# Caulobacter crescentus NA1000 proteome after 2 h of bisphenol AF versus DMSO vehicle

Caulobacter crescentus NA1000/CB15N cells in PYE medium received either 100 µM bisphenol AF dissolved in DMSO or the same amount of DMSO alone. Both cultures were kept for 2 hours at 30 °C. Bisphenol AF is a fluorinated bisphenol A analogue used in polymers, and it is a persistent environmental pollutant and endocrine disruptor. Whole-cell proteins were compared using isobaric tandem mass tags.

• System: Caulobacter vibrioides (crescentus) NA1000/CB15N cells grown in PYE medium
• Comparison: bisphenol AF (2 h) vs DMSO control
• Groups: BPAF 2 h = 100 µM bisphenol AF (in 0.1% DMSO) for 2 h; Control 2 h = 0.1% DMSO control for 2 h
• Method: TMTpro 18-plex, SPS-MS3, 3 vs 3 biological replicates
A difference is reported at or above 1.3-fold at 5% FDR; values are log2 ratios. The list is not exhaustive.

Of 2964 proteins compared, 70 were higher and 123 lower in “BPAF 2 h” than in “Control 2 h”.

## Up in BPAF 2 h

| symbol | protein | log2 ratio | same direction in |
| --- | --- | --- | --- |
| CCNA_01562 | 4-hydroxy-2-oxoglutarate aldolase/2-dehydro-3-deoxyphosphogluconate aldolase | +1.8 | 3/3 |
| CCNA_03415 | Aa3 type cytochrome c oxidase subunit IV-related protein | +1.7 | 3/3 |
| CCNA_02207 | Curli production assembly/transport component csgg | +1.5 | 3/3 |
| CCNA_01200 | TonB-dependent receptor | +1.4 | 3/3 |
| fliP | Flagellar biosynthetic protein FliP | +1.3 | 3/3 |
| CCNA_01399 | Ammonium transporter | +1.2 | 3/3 |
| CCNA_01037 | GntR-family transcriptional regulator | +1.2 | 3/3 |
| CCNA_02232 | TonB-dependent receptor | +1.1 | 3/3 |
| CCNA_03236 | Spermidine/putrescine transport system permease protein potC | +1.1 | 3/3 |
| nuoK | NADH-quinone oxidoreductase subunit K | +1.1 | 3/3 |
| purE | N5-carboxyaminoimidazole ribonucleotide mutase | +1.1 | 3/3 |
| CCNA_00134 | Surface protein | +1.1 | 3/3 |
| CCNA_02179 | Long-chain fatty acid transport protein | +1.0 | 3/3 |
| CCNA_02438 | Quinone oxidoreductase | +0.9 | 3/3 |
| CCNA_00759 | TonB-dependent receptor | +0.9 | 3/3 |
| hutH | Histidine ammonia-lyase | +0.9 | 3/3 |
| CCNA_02010 | DUF1467 domain-containing protein | +0.9 | 3/3 |
| CCNA_03239 | Putrescine-binding periplasmic protein | +0.8 | 3/3 |
| CCNA_00360 | Alpha/beta hydrolase superfamily protein | +0.8 | 3/3 |
| CCNA_00977 | Transposase | +0.8 | 3/3 |
| rpe | Ribulose-phosphate 3-epimerase | +0.7 | 3/3 |
| CCNA_02278 | Conserved hypothetical membrane protein | +0.7 | 3/3 |
| CCNA_00374 | ATP synthase protein I | +0.7 | 3/3 |
| CCNA_00833 | NAD(P)H dehydrogenase (quinone) | +0.7 | 3/3 |
| CCNA_01690 | MAPEG family membrane protein | +0.6 | 3/3 |
| flbY | Flagellar basal-body protein FlbY | +0.6 | 3/3 |
| CCNA_03660 | Usg protein | +0.6 | 3/3 |
| nuoN | NADH-quinone oxidoreductase subunit N | +0.6 | 3/3 |
| CCNA_02341 | Small heat shock protein | +0.6 | 3/3 |
| CCNA_00486 | TonB-dependent receptor | +0.6 | 3/3 |
| CCNA_01071 | Alpha-ketoglutarate permease | +0.6 | 3/3 |
| gcvH | Glycine cleavage system H protein | +0.6 | 3/3 |
| CCNA_02154 | GCN5-related N-acetyltransferase | +0.6 | 3/3 |
| CCNA_03266 | DUF962 domain-containing protein | +0.5 | 3/3 |
| dgcA | diguanylate cyclase | +0.5 | 3/3 |
| CCNA_03426 | MarR family repressor protein | +0.5 | 3/3 |
| CCNA_01863 | Outer membrane efflux protein | +0.5 | 3/3 |
| CCNA_00858 | TonB-dependent receptor | +0.5 | 3/3 |
| CCNA_02030 | Uncharacterized protein | +0.5 | 3/3 |
| CCNA_00660 | Transposase | +0.5 | 3/3 |
| CCNA_03949 | DUF2147 domain-containing protein | +0.5 | 3/3 |
| CCNA_01347 | DUF2490 domain-containing protein | +0.5 | 3/3 |
| rpsN | Small ribosomal subunit protein uS14 | +0.5 | 3/3 |
| CCNA_02790 | RNA polymerase ECF-type sigma factor | +0.5 | 3/3 |
| CCNA_02806 | Nickel-cobalt-cadmium resistance protein NccC | +0.5 | 3/3 |
| CCNA_03771 | Dehydrogenase with MaoC-like domain/dehydrogenase with MaoC-like domain | +0.5 | 3/3 |
| CCNA_02970 | Thiol-disulfide oxidoreductase | +0.5 | 3/3 |
| ccoQ | Cytochrome cbb3 oxidase, subunit ccoQ | +0.5 | 3/3 |
| CCNA_03885 | Abi superfamily/CAAX amino terminal protease | +0.4 | 3/3 |
| CCNA_02602 | LysR-family transcriptional regulator | +0.4 | 3/3 |
| flgA | Flagella basal body P ring formation protein flgA | +0.4 | 3/3 |
| CCNA_00229 | CAAX amino terminal protease family protein | +0.4 | 3/3 |
| CCNA_03482 | Transport permease protein | +0.4 | 3/3 |
| CCNA_00393 | RNA polymerase sigma factor | +0.4 | 3/3 |
| CCNA_02710 | Rhomboid family protease | +0.4 | 3/3 |
| CCNA_00022 | Aerobic-type carbon monoxide dehydrogenase, small subunit CoxS | +0.4 | 3/3 |
| CCNA_01968 | Pentapeptide repeats containing protein | +0.4 | 3/3 |
| CCNA_03461 | Transmembrane protein (PGPGW) | +0.4 | 3/3 |
| CCNA_00021 | Aerobic-type carbon monoxide dehydrogenase, large subunit CoxL | +0.4 | 3/3 |
| CCNA_01586 | ABC transporter, ATP-binding protein | +0.4 | 3/3 |
| hfq | RNA-binding protein Hfq | +0.4 | 3/3 |
| CCNA_02826 | Transposase | +0.4 | 3/3 |
| flaN | Flagellar hook-associated protein 1 | +0.4 | 3/3 |
| CCNA_00169 | Lipoprotein | +0.4 | 3/3 |
| CCNA_00965 | DnaJ-family chaperone protein | +0.4 | 3/3 |
| CCNA_02289 | MarR/EmrR family transcriptional regulator | +0.4 | 3/3 |
| CCNA_01608 | TetR-family transcriptional regulator | +0.4 | 3/3 |
| CCNA_03676 | Aminoglycoside N(6')-acetyltransferase type 1 | +0.4 | 3/3 |
| CCNA_03094 | Citrate lyase beta subunit | +0.4 | 3/3 |
| CCNA_00131 | Rrf2 family protein | +0.4 | 3/3 |

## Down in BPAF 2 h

| gene | description | log2 ratio | same direction in |
| --- | --- | --- | --- |
| CCNA_01117 | Uncharacterized protein | -2.3 | 3/3 |
| CCNA_03568 | LemA protein | -2.0 | 3/3 |
| CCNA_03716 | LptC-related lipopolysaccharide assembly protein | -1.9 | 3/3 |
| CCNA_03666 | YnbE-like lipoprotein | -1.8 | 3/3 |
| fixK | Hypoxia transcriptional regulator FixK | -1.7 | 3/3 |
| rsaFa | Type I secretion outer membrane protein RsaFa | -1.6 | 3/3 |
| CCNA_01121 | MA superfamily peptidase | -1.6 | 3/3 |
| sdpB | Soluble lytic murein transglycosylase SdpB | -1.6 | 3/3 |
| sapA | Secreted protease sapA | -1.5 | 3/3 |
| CCNA_01443 | DUF1287 domain-containing protein | -1.5 | 3/3 |
| CCNA_01644 | Chemotaxis motB protein | -1.5 | 3/3 |
| CCNA_00637 | Tetratricopeptide repeat family protein | -1.4 | 3/3 |
| CCNA_01836 | Acyl-CoA thioesterase I/lysophospholipase | -1.4 | 3/3 |
| CCNA_00638 | Heme:hemopexin-binding protein | -1.4 | 3/3 |
| CCNA_01766 | CsgG-related curli protein | -1.4 | 3/3 |
| CCNA_02931 | FlgE-related flagellar hook protein | -1.4 | 3/3 |
| CCNA_02672 | Uncharacterized protein | -1.4 | 3/3 |
| CCNA_01186 | Uncharacterized protein | -1.3 | 3/3 |
| CCNA_03801 | Prolyl endopeptidase family | -1.3 | 3/3 |
| CCNA_01033 | FecR family protein | -1.3 | 3/3 |
| cpaI | CpaC-related secretion pathway protein CpaI | -1.3 | 3/3 |
| CCNA_01638 | Beta-lactamase family protein | -1.2 | 3/3 |
| CCNA_03896 | UrcA family protein | -1.2 | 3/3 |
| CCNA_03060 | DUF1508 domain-containing protein | -1.2 | 3/3 |
| CCNA_03081 | Lysozyme inhibitor LprI-like N-terminal domain-containing protein | -1.2 | 3/3 |
| CCNA_00438 | Uncharacterized protein | -1.2 | 3/3 |
| CCNA_03592 | Outer membrane lipoprotein Blc | -1.2 | 3/3 |
| sdpA | Soluble lytic murein transglycosylase SdpA | -1.2 | 3/3 |
| cspA | Cold shock protein CspA | -1.2 | 3/3 |
| CCNA_03371 | Bacterioferritin | -1.2 | 3/3 |
| CCNA_03033 | Flp pilus assembly protein TadD | -1.1 | 3/3 |
| CCNA_01100 | Acylamino-acid-releasing enzyme | -1.1 | 3/3 |
| CCNA_02350 | Dimeric ferredoxin-like protein | -1.1 | 3/3 |
| CCNA_02726 | Gamma carbonic anhydrase family protein | -1.1 | 3/3 |
| CCNA_03937 | Uncharacterized protein | -1.1 | 3/3 |
| hfaB | Holdfast attachment protein hfaB | -1.0 | 3/3 |
| crbA | D-alanyl-D-alanine serine-type carboxypeptidase CrbA | -1.0 | 3/3 |
| CCNA_00218 | DUF1353 domain-containing protein | -1.0 | 3/3 |
| CCNA_00220 | Thiol-disulfide isomerase and thioredoxin | -1.0 | 3/3 |
| mltG | Endolytic murein transglycosylase | -1.0 | 3/3 |
| CCNA_01575 | Glucose / sorbosone dehydrogenase | -1.0 | 3/3 |
| CCNA_01424 | Tat pathway signal sequence domain protein | -1.0 | 3/3 |
| CCNA_02807 | Nickel-cobalt-cadmium resistance protein NccB | -0.9 | 3/3 |
| ftsI | Probable peptidoglycan D,D-transpeptidase FtsI | -0.9 | 3/3 |
| CCNA_03890 | Uncharacterized protein | -0.9 | 3/3 |
| CCNA_00135 | Trypsin-like peptidase | -0.9 | 3/3 |
| sciP | CtrA inhibitory protein SciP | -0.9 | 3/3 |
| CCNA_02754 | L-lysine/L-arginine carboxypeptidase | -0.8 | 3/3 |
| CCNA_00388 | Esterase lipase Family protein | -0.8 | 3/3 |
| CCNA_00391 | Secreted protein | -0.8 | 3/3 |
| CCNA_00249 | SCO1/SenC family protein | -0.8 | 3/3 |
| rsaFb | Type I secretion outer membrane protein rsaFb | -0.8 | 3/3 |
| CCNA_03400 | DUF465 domain-containing protein | -0.8 | 3/3 |
| CCNA_02944 | DUF2059 domain-containing protein | -0.8 | 3/3 |
| CCNA_00757 | Lysyl-tRNA synthetase | -0.8 | 3/3 |
| CCNA_02741 | Porin | -0.8 | 3/3 |
| CCNA_00901 | Alpha/beta hydrolase family protein | -0.8 | 3/3 |
| CCNA_01371 | Uncharacterized protein | -0.8 | 3/3 |
| CCNA_00058 | DUF1131 domain-containing protein | -0.8 | 3/3 |
| CCNA_03355 | Acylamino-acid-releasing enzyme | -0.7 | 3/3 |
| ldpB | M23 family peptidoglycan-specific endopeptidase LdpB | -0.7 | 3/3 |
| CCNA_02313 | Alpha/beta hydrolase family protein | -0.7 | 3/3 |
| CCNA_01601 | DUF2171 domain-containing protein | -0.7 | 3/3 |
| CCNA_03494 | Patatin-like phospholipase | -0.7 | 3/3 |
| CCNA_00232 | Tat pathway signal protein | -0.7 | 3/3 |
| CCNA_02111 | PilF-related tetratricopeptide repeat protein | -0.7 | 3/3 |
| CCNA_03157 | DUF4198 domain-containing protein | -0.7 | 3/3 |
| CCNA_02409 | histidine kinase | -0.7 | 3/3 |
| rsaE | Membrane fusion protein (MFP) family protein | -0.7 | 3/3 |
| ctaG | Cytochrome c oxidase assembly protein CtaG | -0.7 | 3/3 |
| CCNA_00378 | Thiol:disulfide interchange protein dsbA | -0.7 | 3/3 |
| CCNA_03826 | Pyocin large subunit family protein | -0.7 | 3/3 |
| CCNA_03375 | RNA polymerase sigma factor, SigJ family | -0.7 | 3/3 |
| CCNA_01768 | Transposase | -0.7 | 2/2 |
| CCNA_00888 | MCP-signal associated domain protein | -0.7 | 3/3 |
| CCNA_03970 | Uncharacterized protein | -0.7 | 3/3 |
| CCNA_00929 | Riboflavin biosynthesis protein RibD | -0.6 | 3/3 |
| ribA | Multifunctional fusion protein | -0.6 | 3/3 |
| CCNA_01119 | Uncharacterized protein | -0.6 | 3/3 |
| fcl | GDP-L-fucose synthase | -0.6 | 3/3 |
| CCNA_03325 | Uncharacterized protein | -0.6 | 3/3 |
| metE | 5-methyltetrahydropteroyltriglutamate--homocysteine methyltransferase | -0.6 | 3/3 |
| CCNA_00519 | Uncharacterized protein | -0.6 | 3/3 |
| exbD | TonB accessory protein exbD | -0.6 | 3/3 |
| CCNA_03202 | Lipid A 3-O-deacylase PagL | -0.6 | 3/3 |
| CCNA_00912 | Beta-lactamase family protein | -0.6 | 3/3 |
| staR | Transcriptional regulator of stalk biogenesis staR | -0.5 | 3/3 |
| CCNA_00221 | Uncharacterized protein | -0.5 | 3/3 |
| CCNA_00921 | Zinc metalloprotease | -0.5 | 3/3 |
| CCNA_00319 | Acetyltransferase, GNAT family | -0.5 | 3/3 |
| CCNA_00138 | TonB-dependent receptor | -0.5 | 3/3 |
| CCNA_01826 | Vitamin B12 receptor | -0.5 | 3/3 |
| CCNA_00028 | TonB-dependent receptor | -0.5 | 3/3 |
| CCNA_00734 | GumN superfamily protein | -0.5 | 3/3 |
| CCNA_03678 | Outer membrane protein | -0.5 | 3/3 |
| CCNA_02966 | Non-specific DNA-binding protein Dps/iron-binding ferritin-like antioxidant protein/ferroxidase | -0.5 | 3/3 |
| CCNA_03743 | Beta-lactamase family protein | -0.5 | 3/3 |
| tacA | DNA-binding transcriptional regulator NtrC | -0.5 | 3/3 |
| CCNA_00765 | Uncharacterized protein | -0.5 | 3/3 |
| CCNA_00655 | Uncharacterized protein | -0.5 | 3/3 |
| CCNA_03082 | Uncharacterized protein | -0.5 | 3/3 |
| CCNA_01464 | Uncharacterized protein | -0.5 | 3/3 |
| CCNA_00748 | Ferrous iron transport protein A | -0.5 | 3/3 |
| CCNA_02471 | Cobalt-zinc-cadmium resistance protein czcC | -0.5 | 3/3 |
| CCNA_01016 | Copper resistance protein B | -0.4 | 3/3 |
| CCNA_00711 | Articulin | -0.4 | 3/3 |
| hisC | Histidinol-phosphate aminotransferase | -0.4 | 3/3 |
| CCNA_03572 | DUF1330 domain-containing protein | -0.4 | 3/3 |
| CCNA_03548 | Carboxy-terminal processing protease | -0.4 | 3/3 |
| CCNA_03140 | LysR-family transcriptional regulator | -0.4 | 3/3 |
| fljM | Flagellin | -0.4 | 3/3 |
| CCNA_03565 | Uncharacterized protein | -0.4 | 3/3 |
| CCNA_02472 | Cobalt-zinc-cadmium resistance protein czcB | -0.4 | 3/3 |
| CCNA_03363 | Conserved hypothetical membrane protein | -0.4 | 3/3 |
| CCNA_01879 | NADH:flavin oxidoreductase, old yellow enzyme family | -0.4 | 3/3 |
| ftsB | FtsB-related septum formation initiator | -0.4 | 3/3 |
| ldtD | L,D-transpeptidase LdtD | -0.4 | 3/3 |
| hfsJ | WecG/TagA-family glycosyltransferase HfsJ | -0.4 | 3/3 |
| CCNA_00023 | Periplasmic protein | -0.4 | 3/3 |
| CCNA_01698 | Endo-1,3-1,4-beta glucanase-related protein | -0.4 | 3/3 |
| CCNA_01415 | Methyltransferase | -0.4 | 3/3 |
| CCNA_02138 | Magnesium transporter MgtE intracellular domain-containing protein | -0.4 | 3/3 |
| CCNA_01075 | Beta/gamma crystallin family protein | -0.4 | 3/3 |

Many of the proteins that fall are envelope or secreted factors. Examples are the S-layer secretion component RsaFa, the secreted protease SapA, an LptC-related lipopolysaccharide assembly protein and the lytic transglycosylases SdpA and SdpB. Proteins that rise include several TonB-dependent receptors, two quinone oxidoreductases, NADH dehydrogenase subunits NuoK and NuoN, and a small heat shock protein, consistent with a chemical stress response. The same pattern is also seen at later exposure times.